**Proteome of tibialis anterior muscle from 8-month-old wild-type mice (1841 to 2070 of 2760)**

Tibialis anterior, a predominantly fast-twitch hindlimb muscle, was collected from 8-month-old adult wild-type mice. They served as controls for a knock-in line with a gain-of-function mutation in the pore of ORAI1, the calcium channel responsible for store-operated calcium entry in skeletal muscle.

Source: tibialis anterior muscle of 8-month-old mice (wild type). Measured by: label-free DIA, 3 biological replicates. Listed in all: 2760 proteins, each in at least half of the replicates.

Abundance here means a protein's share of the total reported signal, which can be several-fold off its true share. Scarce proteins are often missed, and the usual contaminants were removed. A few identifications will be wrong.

• Gtpbp1, GTP-binding protein 1 [11 ppm]
• Mob1b/Mob1a, MOB kinase activator 1B [11 ppm]
• Map1lc3b, Microtubule-associated protein 1 light chain 3 beta [11 ppm]
• Prkca, Protein kinase C alpha type [11 ppm]
• Mrps21, Small ribosomal subunit protein bS21m [11 ppm]
• Tpm3-rs7, Tropomyosin 3, related sequence 7 [11 ppm]
• Serpine2, Glia-derived nexin [11 ppm]
• Ttll12, Tubulin--tyrosine ligase-like protein 12 [11 ppm]
• Hikeshi, Protein Hikeshi [11 ppm]
• Pecam1, Platelet endothelial cell adhesion molecule [11 ppm]
• Cfb, Complement factor B [11 ppm]
• Srpra, Signal recognition particle receptor subunit alpha [11 ppm]
• Lpcat3, Lysophospholipid acyltransferase 5 [11 ppm]
• Nos1, Nitric oxide synthase 1 [11 ppm]
• Rcc1, Regulator of chromosome condensation [11 ppm]
• Cnrip1, CB1 cannabinoid receptor-interacting protein 1 [11 ppm, found in 2 of 3]
• Slc3a2, Amino acid transporter heavy chain SLC3A2 [11 ppm]
• Anpep, Aminopeptidase N [11 ppm]
• Trappc2, Trafficking protein particle complex subunit 2 [11 ppm]
• Tmed2, Transmembrane emp24 domain-containing protein 2 [11 ppm]
• Pfdn6, Prefoldin subunit 6 [11 ppm]
• Sec11a, Signal peptidase complex catalytic subunit SEC11A [11 ppm]
• Sbds, Ribosome maturation protein SBDS [11 ppm]
• Pnpt1, Polyribonucleotide nucleotidyltransferase 1, mitochondrial [11 ppm]
• Abra, Actin-binding Rho-activating protein [11 ppm]
• Stk38, Serine/threonine-protein kinase 38 [11 ppm]
• Nek9, Serine/threonine-protein kinase Nek9 [11 ppm]
• Dpep1, Dipeptidase 1 [11 ppm]
• Mrpl18, Large ribosomal subunit protein uL18m [11 ppm]
• Scn1b, Sodium channel regulatory subunit beta-1 [11 ppm]
• Ruvbl1, RuvB-like 1 [11 ppm]
• Ptrh2, Peptidyl-tRNA hydrolase 2, mitochondrial [11 ppm]
• Itgb1bp2, Integrin beta-1-binding protein 2 [11 ppm]
• Cyp4f39, Cytochrome P450, family 4, subfamily f, polypeptide 39 [11 ppm]
• Lmod3, Leiomodin-3 [11 ppm]
• Txndc12, Thioredoxin domain-containing protein 12 [11 ppm]
• Sord, Sorbitol dehydrogenase [11 ppm]
• Dync1li2, Cytoplasmic dynein 1 light intermediate chain 2 [11 ppm]
• Mfn2, Mitofusin-2 [11 ppm]
• Bcs1l, Mitochondrial chaperone BCS1 [11 ppm]
• Slc30a9, Proton-coupled zinc antiporter SLC30A9, mitochondrial [11 ppm]
• Gfer, FAD-linked sulfhydryl oxidase ALR [11 ppm]
• Uchl5, Ubiquitin carboxyl-terminal hydrolase isozyme L5 [10 ppm]
• Lancl2, LanC-like protein 2 [10 ppm]
• Pdlim1, PDZ and LIM domain protein 1 [10 ppm]
• Maip1, m-AAA protease-interacting protein 1, mitochondrial [10 ppm]
• Marchf5, E3 ubiquitin-protein ligase MARCHF5 [10 ppm]
• Mfap4, Microfibril-associated glycoprotein 4 [10 ppm]
• Clec3b, Tetranectin [10 ppm]
• Mlf2, Myeloid leukemia factor 2 [10 ppm]
• Mrps28, Small ribosomal subunit protein bS1m [10 ppm]
• Hnrnpa0, Heterogeneous nuclear ribonucleoprotein A0 [10 ppm]
• Gsk3a/Gsk3b, Glycogen synthase kinase-3 alpha [10 ppm]
• Khk, Ketohexokinase [10 ppm]
• Qrsl1, Glutamyl-tRNA(Gln) amidotransferase subunit A, mitochondrial [10 ppm]
• Clic1, Chloride intracellular channel protein 1 [10 ppm]
• Rhoa, Transforming protein RhoA [10 ppm]
• Carns1, Carnosine synthase 1 [10 ppm]
• Cpne3, Copine-3 [10 ppm]
• Mff, Mitochondrial fission factor [10 ppm]
• Osgep, tRNA N6-adenosine threonylcarbamoyltransferase [10 ppm]
• Erlin2, Erlin-2 [10 ppm]
• Eif3g, Eukaryotic translation initiation factor 3 subunit G [10 ppm]
• Ago2, Protein argonaute-2 [10 ppm]
• Deptor, DEP domain-containing mTOR-interacting protein [10 ppm]
• Vps37c, Vacuolar protein sorting-associated protein 37C [10 ppm]
• Hint2, Adenosine 5'-monophosphoramidase HINT2 [10 ppm]
• Rab5c, Ras-related protein Rab-5C [10 ppm]
• Srp9, Signal recognition particle 9 kDa protein [10 ppm]
• Ubqln1, Ubiquilin-1 [10 ppm]
• Acsl3, Fatty acid CoA ligase Acsl3 [10 ppm]
• Tmem161a, Transmembrane protein 161A [10 ppm]
• Ccdc134, Coiled-coil domain-containing protein 134 [10 ppm]
• Mrps35, Small ribosomal subunit protein mS35 [10 ppm]
• Lpin1, Phosphatidate phosphatase LPIN1 [10 ppm]
• Mrpl49, Large ribosomal subunit protein mL49 [10 ppm]
• Sri, Sorcin [10 ppm]
• Snx2, Sorting nexin-2 [10 ppm]
• Srp54, Signal recognition particle subunit SRP54 [10 ppm]
• Ace, Angiotensin-converting enzyme [10 ppm]
• Dnase1l1, Deoxyribonuclease-1-like 1 [10 ppm]
• Lin7c, Protein lin-7 homolog C [10 ppm]
• Fntb, Protein farnesyltransferase subunit beta [10 ppm]
• Tsg101, Tumor susceptibility gene 101 protein [10 ppm]
• Mrpl58, Large ribosomal subunit protein mL62 [9.9 ppm]
• Ctnna1, Catenin alpha-1 [9.9 ppm]
• Mrps27, Small ribosomal subunit protein mS27 [9.9 ppm]
• Rdh14, Retinol dehydrogenase 14 [9.9 ppm]
• Igkv8-28, Immunoglobulin kappa variable 8-28 [9.9 ppm, found in 2 of 3]
• Atpaf2, ATP synthase mitochondrial F1 complex assembly factor 2 [9.9 ppm]
• Wipi1, WD repeat domain phosphoinositide-interacting protein 1 [9.8 ppm]
• Cdc34, Ubiquitin-conjugating enzyme E2 R1 [9.8 ppm]
• Matr3, Matrin-3 [9.7 ppm]
• Nucb1, Nucleobindin-1 [9.7 ppm]
• Fbln5, Fibulin-5 [9.7 ppm]
• Spag9, C-Jun-amino-terminal kinase-interacting protein 4 [9.7 ppm]
• Ube2o, (E3-independent) E2 ubiquitin-conjugating enzyme UBE2O [9.7 ppm]
• Ttc19, Tetratricopeptide repeat protein 19, mitochondrial [9.7 ppm]
• Sar1a, Small COPII coat GTPase SAR1A [9.7 ppm]
• Asb13, Ankyrin repeat and SOCS box protein 13 [9.6 ppm]
• Ndufaf3, NADH dehydrogenase [ubiquinone] 1 alpha subcomplex assembly factor 3 [9.6 ppm]
• Creld1, Protein disulfide isomerase Creld1 [9.6 ppm]
• Amacr, Alpha-methylacyl-CoA racemase [9.6 ppm]
• Mrpl9, Large ribosomal subunit protein bL9m [9.6 ppm]
• Itih5, Inter-alpha-trypsin inhibitor heavy chain H5 [9.6 ppm]
• Yod1, Ubiquitin thioesterase OTU1 [9.6 ppm, found in 2 of 3]
• Mesd, LRP chaperone MESD [9.6 ppm]
• Rab24, Ras-related protein Rab-24 [9.6 ppm]
• Uchl1, Ubiquitin carboxyl-terminal hydrolase isozyme L1 [9.6 ppm]
• Ndufaf4, NADH dehydrogenase [ubiquinone] 1 alpha subcomplex assembly factor 4 [9.6 ppm]
• Nt5c, 5'(3')-deoxyribonucleotidase, cytosolic type [9.5 ppm]
• Lmo7, LIM domain only 7 [9.5 ppm]
• Samhd1, Deoxynucleoside triphosphate triphosphohydrolase SAMHD1 [9.5 ppm]
• Serpinf2, Alpha-2-antiplasmin [9.5 ppm]
• G6pdx, Glucose-6-phosphate 1-dehydrogenase X [9.5 ppm]
• Tmx3, Protein disulfide-isomerase TMX3 [9.5 ppm]
• Dhx9, ATP-dependent RNA helicase A [9.5 ppm]
• Rexo2, Oligoribonuclease, mitochondrial [9.5 ppm]
• Ddah1, N(G),N(G)-dimethylarginine dimethylaminohydrolase 1 [9.5 ppm]
• Atg3, Ubiquitin-like-conjugating enzyme ATG3 [9.5 ppm]
• Xirp2, Xin actin-binding repeat-containing protein 2 [9.4 ppm]
• Sts, Steryl-sulfatase [9.4 ppm]
• Snrpg, Small nuclear ribonucleoprotein G [9.4 ppm]
• Mrc1, Macrophage mannose receptor 1 [9.4 ppm]
• Ngly1, Peptide-N(4)-(N-acetyl-beta-glucosaminyl)asparagine amidase [9.4 ppm]
• Rnf114, E3 ubiquitin-protein ligase RNF114 [9.4 ppm]
• Rpl39, Large ribosomal subunit protein eL39 [9.4 ppm]
• Cisd3, CDGSH iron-sulfur domain-containing protein 3, mitochondrial [9.4 ppm]
• Nhp2, H/ACA ribonucleoprotein complex subunit 2 [9.4 ppm]
• Lrrc2, Leucine-rich repeat-containing protein 2 [9.4 ppm]
• Arfgap2, ADP-ribosylation factor GTPase-activating protein 2 [9.3 ppm]
• Mrps9, Small ribosomal subunit protein uS9m [9.3 ppm]
• Kctd12, BTB/POZ domain-containing protein KCTD12 [9.3 ppm]
• Tppp3, Tubulin polymerization-promoting protein family member 3 [9.3 ppm]
• Slc25a42, Mitochondrial coenzyme A transporter SLC25A42 [9.3 ppm]
• Guk1, Guanylate kinase [9.3 ppm]
• Epx, Eosinophil peroxidase [9.3 ppm]
• Smpx, Small muscular protein [9.3 ppm]
• Trim28, Transcription intermediary factor 1-beta [9.2 ppm]
• Setd3, Actin-histidine N-methyltransferase [9.2 ppm]
• Ak4, Adenylate kinase 4, mitochondrial [9.2 ppm]
• Hsdl1, Inactive hydroxysteroid dehydrogenase-like protein 1 [9.2 ppm]
• Mcee, Methylmalonyl-CoA epimerase, mitochondrial [9.2 ppm]
• Col5a1, Collagen alpha-1(V) chain [9.2 ppm]
• Pgm2, Phosphopentomutase [9.2 ppm]
• Lama4, Laminin subunit alpha-4 [9.2 ppm]
• Mapk9, Mitogen-activated protein kinase 9 [9.1 ppm]
• U2af2, Splicing factor U2AF 65 kDa subunit [9.1 ppm]
• Mydgf, Myeloid-derived growth factor [9.1 ppm]
• Cyb5a, Cytochrome b5 [9.1 ppm]
• Mrps22, Small ribosomal subunit protein mS22 [9.1 ppm]
• Pdxk, Pyridoxal kinase [9.1 ppm]
• Nfu1, NFU1 iron-sulfur cluster scaffold homolog, mitochondrial [9.1 ppm]
• Agk, Acylglycerol kinase, mitochondrial [9.1 ppm]
• Arl3, ADP-ribosylation factor-like protein 3 [9.1 ppm]
• Ears2, Nondiscriminating glutamyl-tRNA synthetase EARS2, mitochondrial [9.1 ppm]
• Pbdc1, Protein PBDC1 [9.1 ppm]
• Rhot1, Mitochondrial Rho GTPase 1 [9.1 ppm]
• Trappc3, Trafficking protein particle complex subunit 3 [9 ppm]
• Hnrnpr, Heterogeneous nuclear ribonucleoprotein R [9 ppm]
• Sec13, Protein SEC13 homolog [9 ppm]
• Lman2l, VIP36-like protein [9 ppm]
• Tbc1d17, TBC1 domain family member 17 [9 ppm]
• Ufl1, E3 UFM1-protein ligase 1 [9 ppm]
• Rheb, GTP-binding protein Rheb [9 ppm]
• Mrpl19, Large ribosomal subunit protein bL19m [9 ppm]
• Nif3l1, NIF3-like protein 1 [8.9 ppm]
• Bzw1, eIF5-mimic protein 2 [8.9 ppm]
• Alkbh3, Alpha-ketoglutarate-dependent dioxygenase alkB homolog 3 [8.9 ppm]
• Serpina3n, Serine protease inhibitor A3N [8.9 ppm]
• Naa50, N-alpha-acetyltransferase 50 [8.9 ppm]
• Pxn, Paxillin [8.9 ppm]
• Dnajc19, Mitochondrial import inner membrane translocase subunit TIM14 [8.9 ppm]
• Ppme1, Protein phosphatase methylesterase 1 [8.9 ppm]
• Inppl1, Phosphatidylinositol 3,4,5-trisphosphate 5-phosphatase 2 [8.9 ppm]
• Pdcl3, Phosducin-like protein 3 [8.9 ppm]
• Rbbp9, Serine hydrolase RBBP9 [8.8 ppm]
• Ufsp2, Ufm1-specific protease 2 [8.8 ppm]
• Nrdc, Nardilysin [8.8 ppm]
• Itih2, Inter-alpha-trypsin inhibitor heavy chain H2 [8.8 ppm]
• Timmdc1, Complex I assembly factor TIMMDC1, mitochondrial [8.8 ppm]
• Dap3, Small ribosomal subunit protein mS29 [8.8 ppm]
• Tmed1, Transmembrane emp24 domain-containing protein 1 [8.8 ppm]
• Drg2, Developmentally-regulated GTP-binding protein 2 [8.7 ppm]
• Naa25, N-alpha-acetyltransferase 25, NatB auxiliary subunit [8.7 ppm]
• Kif1b, Kinesin-like protein KIF1B [8.7 ppm]
• Mup20, Major urinary protein 20 [8.7 ppm, found in 2 of 3]
• Micu3, Calcium uptake protein 3, mitochondrial [8.7 ppm]
• Sarnp, SAP domain-containing ribonucleoprotein [8.7 ppm]
• Ldhd, Probable D-lactate dehydrogenase, mitochondrial [8.6 ppm]
• Rhot2, Mitochondrial Rho GTPase 2 [8.6 ppm]
• Itga6, Integrin alpha-6 [8.6 ppm]
• Pigk, GPI-anchor transamidase [8.6 ppm]
• Rab3a, Ras-related protein Rab-3A [8.6 ppm]
• Snf8, Vacuolar-sorting protein SNF8 [8.6 ppm]
• Psph, Phosphoserine phosphatase [8.6 ppm]
• Gde1, Glycerophosphodiester phosphodiesterase 1 [8.6 ppm]
• Pecr, Peroxisomal trans-2-enoyl-CoA reductase [8.6 ppm]
• Mgll, Monoglyceride lipase [8.6 ppm]
• Akt1s1, Proline-rich AKT1 substrate 1 [8.6 ppm]
• H6pd, GDH/6PGL endoplasmic bifunctional protein [8.6 ppm]
• Por, NADPH--cytochrome P450 reductase [8.6 ppm]
• Dhodh, Dihydroorotate dehydrogenase (quinone), mitochondrial [8.5 ppm]
• Eef1e1, Eukaryotic translation elongation factor 1 epsilon-1 [8.5 ppm]
• Pde6d, Retinal rod rhodopsin-sensitive cGMP 3',5'-cyclic phosphodiesterase subunit delta [8.5 ppm]
• Fscn1, Fascin [8.5 ppm]
• Mrpl47, Large ribosomal subunit protein uL29m [8.5 ppm]
• Rps15, Small ribosomal subunit protein uS19 [8.5 ppm]
• Trim16, Tripartite motif-containing protein 16 [8.5 ppm]
• Ccdc25, Coiled-coil domain-containing protein 25 [8.5 ppm]
• Nop56, Nucleolar protein 56 [8.5 ppm]
• Purb, Transcriptional regulator protein Pur-beta [8.5 ppm]
• Fdps, Farnesyl pyrophosphate synthase [8.5 ppm]
• Gsk3b, Glycogen synthase kinase-3 beta [8.5 ppm]
• Csnk1a1, Casein kinase I isoform alpha [8.5 ppm]
• Pabpc1, Polyadenylate-binding protein 1 [8.4 ppm]
• Septin11, Septin-11 [8.4 ppm]
• Mrpl22, Large ribosomal subunit protein uL22m [8.4 ppm]
• Gclm, Glutamate--cysteine ligase regulatory subunit [8.4 ppm]
• Eif4a3, Eukaryotic initiation factor 4A-III [8.4 ppm]
• Atg4a, Cysteine protease ATG4A [8.4 ppm]
• Fkbp5, Peptidyl-prolyl cis-trans isomerase FKBP5 [8.4 ppm]
• Entpd2, Ectonucleoside triphosphate diphosphohydrolase 2 [8.4 ppm]
• Hbs1l, HBS1-like protein [8.4 ppm]
• Lgals3bp, Galectin-3-binding protein [8.3 ppm]
• Klc2, Kinesin light chain 2 [8.3 ppm]
• Eif2b5, Translation initiation factor eIF2B subunit epsilon [8.3 ppm]
• Acy1, Aminoacylase-1 [8.3 ppm]
• Tefm, Transcription elongation factor, mitochondrial [8.3 ppm]
• Hectd1, E3 ubiquitin-protein ligase HECTD1 [8.3 ppm]